Title: Inositol polyphosphate-1-phosphatase (Inpp1) in Rattus norvegicus

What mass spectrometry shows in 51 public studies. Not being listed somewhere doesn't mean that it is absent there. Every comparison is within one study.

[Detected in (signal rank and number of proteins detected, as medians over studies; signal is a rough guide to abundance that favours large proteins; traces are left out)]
cerebellar white matter: #530 of 4900 (1 study)
cerebellum molecular layer: #720 of 5100 (1 study)
neurointermediate lobe of pituitary: #1100 of 7400 (2 studies, 880 to 1300)
bronchoalveolar lavage fluid: #310 of 470 (1 study)
cultured neuronal cells: #1100 of 6300 (1 study)
RCS cells: #890 of 3400 (1 study)
spinal cord: #1300 of 6700 (2 studies, 1100 to 1500)
plantaris muscle: #530 of 1100 (1 study)
lung: #1600 of 7600 (2 studies, 1500 to 1700)
left ventricle: #1400 of 5400 (1 study)
right ventricle: #1400 of 5300 (1 study)
thymus: #1400 of 3800 (1 study)
medial amygdala: #1500 of 4500 (1 study)
right atrium: #1800 of 5700 (1 study)
left atrium: #1700 of 5600 (1 study)
cochlea: #1100 of 2000 (1 study)
brain: #1400 of 3600 (4 studies, 1100 to 2300)
hippocampus: #1700 of 4600 (8 studies, middle half 1500 to 1800)
frontal cortex: #2000 of 5800 (2 studies, 1300 to 2700)
nucleus accumbens: #2100 of 5900 (2 studies, 1800 to 2500)
heart: #1800 of 4500 (4 studies, 830 to 3100)
kidney: #2000 of 5100 (3 studies, 1500 to 2400)
heart left ventricle: #1700 of 3400 (1 study)
cortical neurons: #2100 of 4700 (1 study)
cardiac fibroblasts: #1700 of 2800 (1 study)
trigeminal ganglion: #2400 of 4800 (1 study)
INS-1E cells: #3400 of 10000 (1 study)
ovary: #1700 of 2400 (1 study)
liver: #2100 of 3500 (1 study)
medial prefrontal cortex: #2400 of 4500 (1 study)
NR8383 cells: #2800 of 6000 (1 study)
PC12 cells: #2200 of 3600 (1 study)
neocortex: #2100 of 3300 (1 study)
Sertoli cells: #2500 of 4400 (1 study)
kidney tubules: #3000 of 5900 (1 study)
cardiomyocytes: #2600 of 4000 (3 studies, 1200 to 2700)
INS-1 cells: #2900 of 5000 (1 study)
glomerulus: #3400 of 6200 (1 study)
submandibular gland: #3100 of 4700 (1 study)
bone marrow mesenchymal stromal cells: #4600 of 7300 (1 study)

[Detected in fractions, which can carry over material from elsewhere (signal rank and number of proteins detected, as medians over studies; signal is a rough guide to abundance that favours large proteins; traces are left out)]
INS-1E cells, cytoplasm: #1500 of 6800 (1 study)
frontal cortex, synaptosomes: #1900 of 6700 (1 study)

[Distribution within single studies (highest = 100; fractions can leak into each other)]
lung 100, kidney 84, skeletal muscle 54, testis 23
fractions of INS-1E cells: cytoplasm 100, whole 28, nucleus 5, membranes 2

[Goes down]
Tbx18 transduction vs GFP transduction — neonatal rat ventricular myocytes in culture — 1.6× (n=5)

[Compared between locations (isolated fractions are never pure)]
brain vs liver — Rattus norvegicus — 3× higher (n=3)
cardiac fibroblasts vs cardiomyocytes — Rattus norvegicus — 2.2× lower (n=3)
cytoplasm vs total lysate — Rattus norvegicus INS-1E cells — 2.4× higher (n=3)
membrane fraction vs total lysate — Rattus norvegicus INS-1E cells — 17× lower (n=3)
nucleus vs total lysate — Rattus norvegicus INS-1E cells — 6.2× lower (n=3)
left atrium vs left ventricle — heart tissue of rats — 1.6× lower (n=3)
testis vs kidney — Rattus norvegicus — 3.5× lower (n=4)